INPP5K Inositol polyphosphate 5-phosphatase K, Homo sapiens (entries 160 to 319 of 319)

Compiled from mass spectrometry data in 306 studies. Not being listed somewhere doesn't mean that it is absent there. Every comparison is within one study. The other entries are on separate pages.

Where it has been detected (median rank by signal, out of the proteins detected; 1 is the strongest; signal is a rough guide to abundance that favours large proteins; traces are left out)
- A549-hACE2 cells (Homo sapiens with Severe acute respiratory syndrome coronavirus 2)  no. 4200 of 6700 (1 study)
- BT-474 cells  no. 4500 of 7700 (2 studies, 3800 to 5100)
- HEK293 cells  no. 4600 of 8200 (14 studies, middle half 3700 to 5100)
- BT-20 cells  no. 4600 of 8100 (1 study)
- GP2d cells  no. 4200 of 6700 (1 study)
- bronchial epithelial cells (Homo sapiens with Severe acute respiratory syndrome-related coronavirus)  no. 3800 of 5400 (1 study)
- A549-hACE2 cells  no. 4200 of 6700 (1 study)
- A-498 cells  no. 4400 of 7400 (1 study)
- telencephalic organoids  no. 3900 of 5900 (1 study)
- monocyte-derived macrophages  no. 3900 of 5700 (3 studies, 2900 to 4000)
- SK-MEL-2 cells  no. 4200 of 6600 (1 study)
- adrenal gland  no. 4300 of 6900 (2 studies, 3400 to 5200)
- JJN-3 cells  no. 4800 of 8400 (1 study)
- iPSC-derived macrophages  no. 5000 of 9100 (1 study)
- induced neurons  no. 4500 of 7600 (3 studies, 4000 to 5700)
- LM2 cells  no. 4500 of 7400 (1 study)
- Huh7 cells (Homo sapiens with Severe acute respiratory syndrome coronavirus 2)  no. 4600 of 7600 (1 study)
- embryonic stem cells  no. 5100 of 9300 (2 studies, 4100 to 6100)
- dermal microvascular endothelial cells  no. 4300 of 6700 (2 studies, 4200 to 4500)
- GSC456 glioblastoma stem cells  no. 4400 of 7000 (1 study)
- giant cell tumor of bone cells  no. 4500 of 7000 (1 study)
- MCF7 and T47D cells  no. 4600 of 7400 (1 study)
- AC16 cells  no. 4300 of 6500 (2 studies, 4100 to 4500)
- MIA PaCa-2 cells  no. 4700 of 7700 (2 studies, 4000 to 5400)
- A549 cells (Homo sapiens with Simian adenovirus Y25 with Severe acute respiratory syndrome coronavirus 2)  no. 4300 of 6400 (1 study)
- Hep3B2.1-7 cells  no. 4400 of 6600 (1 study)
- A431 cells  no. 4800 of 8000 (2 studies, 4300 to 5300)
- exocrine pancreas  no. 4400 of 6700 (1 study)
- fibroblasts (Homo sapiens with human cytomegalovirus)  no. 4400 of 6600 (1 study)
- cervical squamous cell carcinoma cells  no. 4300 of 6300 (1 study)
- Calu-3 cells (Homo sapiens with Severe acute respiratory syndrome coronavirus 2)  no. 4700 of 7400 (2 studies, 4200 to 5100)
- Huh7 cells  no. 4700 of 7600 (3 studies, 4500 to 5400)
- cortical organoids  no. 4200 of 6100 (1 study)
- SK-MEL-28 cells  no. 5700 of 11000 (1 study)
- K562 cells  no. 4400 of 6600 (2 studies, 3700 to 5200)
- iPSC-derived dopaminergic neurons  no. 5100 of 8800 (1 study)
- mesenchymal stem cells  no. 4600 of 6900 (2 studies, 3900 to 5200)
- SW1990 cells  no. 4600 of 7000 (1 study)
- thoracic aorta  no. 4500 of 6800 (1 study)
- induced pluripotent stem cells  no. 4900 of 7900 (6 studies, 3800 to 5900)
- jejunal mucosa  no. 4400 of 6400 (1 study)
- LS180 cells  no. 5800 of 11000 (1 study)
- microglia  no. 4700 of 7200 (1 study)
- KM12 cells  no. 4500 of 6700 (1 study)
- A549-ACE2 cells  no. 4400 of 6300 (1 study)
- iPSC-derived astrocytes (Homo sapiens with JC polyomavirus)  no. 4800 of 7600 (1 study)
- RKO cells  no. 4500 of 6700 (2 studies, 4100 to 5000)
- ovarian tumor  no. 5200 of 8900 (1 study)
- COR-L24 cells  no. 5100 of 8500 (1 study)
- HT-29 cells  no. 5300 of 9100 (3 studies, 4100 to 5400)
- SNU-423 cells  no. 4500 of 6600 (1 study)
- iPSC-derived cardiomyocytes  no. 5200 of 8600 (2 studies, 3900 to 6500)
- TT cells  no. 5100 of 8100 (1 study)
- T-REx-293 cells  no. 5300 of 8900 (1 study)
- DLD-1 cells  no. 5500 of 9300 (2 studies, 5100 to 5800)
- T47D cells  no. 4700 of 6900 (1 study)
- renal proximal tubular epithelial cells  no. 5000 of 7500 (1 study)
- cerebral organoids  no. 5000 of 7700 (2 studies, 4900 to 5200)
- lymphoma cell lines  no. 5600 of 9100 (1 study)
- leukemic stem/progenitor cells  no. 5100 of 7800 (1 study)
- renal proximal tubular epithelial cells (Homo sapiens with BK polyomavirus)  no. 5000 of 7500 (1 study)
- MDA-MB-231 cells  no. 5600 of 9300 (3 studies, 4400 to 5800)
- prostate cancer organoids  no. 4900 of 7100 (1 study)
- foreskin fibroblasts  no. 5500 of 9000 (1 study)
- NALM-6 cells  no. 5300 of 8100 (1 study)
- D283 Med cells  no. 5800 of 9600 (1 study)
- NCI-H929 cells  no. 5500 of 8500 (1 study)
- embryoid bodies  no. 5900 of 9500 (1 study)
- PSN1 cells  no. 5700 of 8900 (1 study)
- SU.86.86 cells  no. 5400 of 7900 (1 study)
- KYSE-270 cells  no. 5600 of 8300 (1 study)
- mammary xenograft tumor (Homo sapiens with Mus musculus)  no. 5600 of 8100 (1 study)
- HEK293 Flp-In cells  no. 5700 of 8400 (1 study)
- MAST109 cells  no. 6000 of 8700 (1 study)
- SW1463 cells  no. 6000 of 8600 (1 study)
- colorectal tumor  no. 6600 of 10000 (1 study)

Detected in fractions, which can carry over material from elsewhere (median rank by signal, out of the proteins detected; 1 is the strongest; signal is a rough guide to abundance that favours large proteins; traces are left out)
- retinal pigment epithelium, mitochondria-enriched fraction  no. 50 of 4100 (1 study)
- retina, RIPA buffer extract  no. 930 of 4600 (1 study)
- HEK293T cells, REEP5-positive ER membrane vesicles  no. 980 of 3700 (1 study)
- glioblastoma cells, mitochondria-associated membranes  no. 1800 of 7500 (1 study)

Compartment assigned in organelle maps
- Golgi apparatus, including endosome and lysosome (UniProt gives endoplasmic reticulum and cytoplasm)  NCI-H322 cells, U251 cells
- endoplasmic reticulum  HEK293 cells, SGBS adipocytes

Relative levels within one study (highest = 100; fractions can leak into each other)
- biliary tract cancer cell lines 100, central nervous system cancer cell lines 68, upper aerodigestive tract cancer cell lines 67, thyroid cancer cells 66, down to autonomic ganglia cancer cell lines 22
- HCC1143 cells 100, SUM149PT cells 87, BT-20 cells 72, MDA-MB-157 cells 72, down to HCC38 cells 51
- COG-LL-394h cells 100, MOLT-13 cells 99, DND-41 cells 92, TALL-104 cells 89, down to 697 cells 32
- SK-MEL-2 cells 100, NCI-H1975 cells 92, BLM cells 75, NCI-H2030 cells 74, down to K562 cells 21
- fractions of neural stem cells: cytosol 100, whole 89, nucleus 41
- fractions of HEK293T cells: REEP5-positive ER membrane vesicles 100, microsomes 9, whole 3
- fractions of HEK293T cells: SEC61b-positive ER membrane vesicles 100, microsomes 24, whole 6

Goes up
- 6 Gy irradiation (48 h) vs untreated, in PBRM1 knockout cells [human 1BR3-hTERT immortalized fibroblasts]: 1.3-fold (n=2)
- BRAF-inhibitor-resistant A375R vs parental A375, both DMSO-treated [BRAF-inhibitor-resistant human A375R melanoma cells selected with PLX4032 vs human A375 melanoma cells]: 1.6-fold (n=4)
- osteogenic induction for 14 days vs growth medium (day 0), mock control cells [human ASC/TERT1 adipose-derived mesenchymal stem cells carrying an empty vector]: 2.1-fold (n=3)
- osteogenic induction for 14 days vs growth medium (day 0), control shRNA cells [human ASC/TERT1 adipose-derived mesenchymal stem cells carrying a control shRNA vector]: 1.6-fold (n=3)
- day 120 vs day 0 of differentiation [human cerebral organoids derived from stem cells]: 1.4-fold (n=4)
- cortical organoids (BrainPhys medium) vs undifferentiated iPSCs [10-week cortical organoids differentiated from human induced pluripotent stem cells vs human induced pluripotent stem cells (UCLiOO017-A-1 line)]: 1.8-fold (n=3)
- Torin plus ATR inhibitor vs Torin alone [cultured human cells (FamC set)]: 1.5-fold (n=4)
- Torin plus CK2 inhibitor vs Torin alone [cultured human cells (FamB set)]: 1.6-fold (n=4)
- Torin plus ATR inhibitor vs Torin alone [cultured human cells (FamB set)]: 1.7-fold (n=4)
- rosiglitazone vs solvent control [adipocytes differentiated in culture from stromal vascular fraction cells of human subcutaneous adipose tissue]: 2-fold (n=7)
- polychromatophilic stage vs late basophilic stage [FACS-sorted erythroid cells from in vitro differentiation of human CD34+ hematopoietic stem and progenitor cells]: 1.6-fold (n=4)
- 5 µM FRB56 vs untreated [patient-derived GNS166 glioma stem cells cultured as adherent neural stem cell cultures]: 1.5-fold (n=4)
- hypoxia (1% O2, 1 week) vs normoxia (21% O2) [human HEK293 wild-type cells]: 1.5-fold (n=3)
- ATG12 knockout vs wild type [day-12 induced neurons derived from human H9 embryonic stem cells]: 1.3-fold (n=4)
- FAM134A/B/C triple knockout vs wild type [day-12 induced neurons derived from human H9 embryonic stem cells]: 1.3-fold (n=3)
- ATG12 knockout vs wild type [human H9 embryonic stem cell-derived induced neurons at day 20 of differentiation]: 1.7-fold (n=4)
- penta ER-phagy receptor knockout vs wild type [human H9 embryonic stem cell-derived induced neurons at day 20 of differentiation]: 1.4-fold (n=4)
- day 7 of neuronal induction vs undifferentiated iPSCs [human iPSC-derived cells carrying doxycycline-inducible NGN2, cultured feeder-free]: 1.6-fold (n=3)
- day 14 of neuronal induction vs undifferentiated iPSCs [human iPSC-derived cells carrying doxycycline-inducible NGN2, cultured feeder-free]: 1.6-fold (n=3)
- iPSC-derived endothelial cells (day 21) vs undifferentiated iPSCs [human iPSC-derived endothelial cells vs human induced pluripotent stem cells]: 2.5-fold (n=3)
- day 17 of differentiation vs day 0 [human induced pluripotent stem cells differentiated into keratinocytes in culture]: 1.6-fold (n=5)
- day 7 of neuronal differentiation vs undifferentiated iPSCs [human KOLF2.1J iPSCs differentiated into neurons in culture]: 2.7-fold (n=5)
- day 10 of neuronal differentiation vs undifferentiated iPSCs [human KOLF2.1J iPSCs differentiated into neurons in culture]: 2.4-fold (n=5)
- day 14 of neuronal differentiation vs undifferentiated iPSCs [human KOLF2.1J iPSCs differentiated into neurons in culture]: 2.3-fold (n=5)
- day 21 of neuronal differentiation vs undifferentiated iPSCs [human KOLF2.1J iPSCs differentiated into neurons in culture]: 1.8-fold (n=5)
- day 7 of differentiation vs day 0 iPSCs [human Ff-I01 iPSCs differentiated into hepatocyte-like cells in 2D culture]: 2.4-fold (n=3)
- day 9 of differentiation vs day 0 iPSCs [human Ff-I01 iPSCs differentiated into hepatocyte-like cells in 2D culture]: 1.7-fold (n=3)
- day 13 of differentiation vs day 0 iPSCs [human Ff-I01 iPSCs differentiated into hepatocyte-like cells in 2D culture]: 1.5-fold (n=3)
- day 17 of differentiation vs day 0 iPSCs [human Ff-I01 iPSCs differentiated into hepatocyte-like cells in 2D culture]: 2.8-fold (n=2)
- day 21 of differentiation vs day 0 iPSCs [human Ff-I01 iPSCs differentiated into hepatocyte-like cells in 2D culture]: 2.1-fold (n=3)
- apical-out suspension culture vs Matrigel culture, both in differentiation medium for 6 days [human jejunal enteroids derived from adult stem cells]: 3.5-fold (n=4)
- chronic BRAF-inhibitor resistant vs parental, both DMSO-treated [human K029A melanoma cells]: 1.7-fold (n=3)
- imatinib-resistant ImR vs parental K562, both drug-free [human K562 chronic myeloid leukemia cells and their imatinib-resistant derivative ImR]: 1.5-fold (n=4)
- differentiation day 2 (48 h) vs proliferating myoblasts (day -1) [immortalized human KM155C25 skeletal muscle satellite cells]: 1.4-fold (n=3)
- differentiation day 3 (72 h) vs proliferating myoblasts (day -1) [immortalized human KM155C25 skeletal muscle satellite cells]: 1.6-fold (n=3)
- differentiation day 4 (96 h) vs proliferating myoblasts (day -1) [immortalized human KM155C25 skeletal muscle satellite cells]: 1.8-fold (n=3)
- 10 nM R1881 vs ethanol vehicle [human LNCaP cells grown in charcoal-stripped serum medium]: 2.1-fold (n=3)
- compound T (48 h) vs DMSO [human LNCaP cells]: 1.6-fold (n=3)
- STARD7 shRNA knockdown vs control shRNA [human MCF7 breast cancer cells]: 1.8-fold (n=3)
- long-term estrogen deprivation vs parental regular medium [human MCF7 breast cancer cells]: 1.9-fold (n=3)
- palbociclib (7 days) vs DMSO, in serum-containing medium [human MDA-MB-231 breast cancer cells]: 1.5-fold (n=2)
- doxycycline-induced CDS2 knockout vs DMSO vehicle [human OMM2.5 uveal melanoma cells expressing Cas9 with a doxycycline-inducible CDS2 sgRNA]: 1.5-fold (n=3)
- day 59 duct-like organoids vs day 13 pancreatic progenitors [pancreatic cells differentiated in vitro from human embryonic stem cell line HUES8]: 1.4-fold (n=3)
- 500 nM brequinar (7 days) vs DMSO [human PaTu-8902 pancreatic cancer cells]: 1.5-fold (n=3)
- 5 uM brequinar (7 days) vs DMSO [human PaTu-8902 pancreatic cancer cells]: 1.9-fold (n=3)
- 5 uM brequinar (24 h) vs DMSO [human PaTu-8988T pancreatic cancer cells]: 1.4-fold (n=3)
- day 8 vs day 0 of neuronal induction, 2D culture [human ReNcell neural stem cells differentiated into neurons]: 1.7-fold (n=2)
- day 18 vs day 0 of neuronal induction, 2D culture [human ReNcell neural stem cells differentiated into neurons]: 1.5-fold (n=2)
- day 8 vs day 0 of neuronal induction, 3D culture [human ReNcell neural stem cells differentiated into neurons]: 1.5-fold (n=2)
- day 18 vs day 0 of neuronal induction, 3D culture [human ReNcell neural stem cells differentiated into neurons]: 2.1-fold (n=2)
- differentiation for 10 days vs undifferentiated, wild type [human SH-SY5Y neuroblastoma cells]: 1.7-fold (n=3)
- 2 days after wounding vs 1 day after wounding [full-thickness skin biopsies from leg wounds of healthy older adults]: 5-fold (n=14)
- 7 days after wounding vs 1 day after wounding [full-thickness skin biopsies from leg wounds of healthy older adults]: 2.1-fold (n=14)

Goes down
- miR-34a vs negative control siRNA [human HEK293T cells]: 1.7-fold (n=5)
- abasic-modified miR-34a vs negative control siRNA [human HEK293T cells]: 1.7-fold (n=5)
- HCMV infection (72 h) vs mock, in ZAP knockout cells [human HFF-1 foreskin fibroblasts]: 1.7-fold (n=4)
- LNCaP prostate cancer cells vs benign RWPE-1 cells, both in MEM [human LNCaP prostate cancer cells vs human RWPE-1 benign prostate epithelial cells]: 2-fold (n=3)
- lung tumor vs normal tumor-adjacent tissue [lung tissue of non-small cell lung cancer patients]: 1.8-fold (n=25)
- 48 h after enzymatic dissociation vs undissociated monolayer [human induced pluripotent stem cell-derived retinal pigment epithelium monolayers]: 1.6-fold (n=3)
- chronic vs acute stimulation at day 6 [in vitro stimulated primary human T cells]: 2.9-fold (n=3)
- reconditioning with whole blood vs decellularized [tissue-engineered human veins]: 1.9-fold (n=15)

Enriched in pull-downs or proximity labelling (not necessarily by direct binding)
- GST-Spike tail (1237-1273) pull-down vs GST alone [glutathione-Sepharose pull-downs from human 293T cell lysate]: 23-fold (n=3)
- HA-NS1 (F103/M106, G184) pull-down vs untransfected control [anti-HA pull-downs from human HEK293T cells]: 4.2-fold (n=4)
- FLAG-USP19 pull-down vs FLAG-MXRA8 pull-down [anti-FLAG pull-downs from human HEK293T cells]: 2.3-fold (n=4)
- vIRF1 AAA mutant pull-down vs GFP pull-down [anti-Strep pull-downs from KSHV-infected human TREx-BCBL1-RTA cells expressing strep-tagged proteins]: quantified only in vIRF1 AAA (n=2)
- GFP-VPS4a pull-down vs GFP control pull-down [anti-GFP pull-downs from human U2OS cells]: quantified only in VPS4a bait (n=3)

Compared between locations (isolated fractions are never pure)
- membrane/organelle fraction vs cytosol, resting cells [Homo sapiens CD4+ T cells]: 8.5-fold higher (n=3)
- HUVECs vs iPSCs [Homo sapiens]: 3-fold higher (n=3)
- nucleus vs whole cell input [human neural stem cells]: 2.2-fold lower (n=4)
- nucleus vs cytosol [human neural stem cells]: 2.4-fold lower (n=4)
- skull vs pelvis [Homo sapiens]: 2-fold lower (n=15)